# TG 64:5

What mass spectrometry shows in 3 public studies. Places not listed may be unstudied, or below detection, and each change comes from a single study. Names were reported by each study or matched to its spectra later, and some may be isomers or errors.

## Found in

• Hep3B cells (Homo sapiens) — 1 study
• kidney (Mus musculus) — 1 study
• inguinal adipose tissue (Mus musculus) — 1 study
• perigonadal adipose tissue (Mus musculus) — 1 study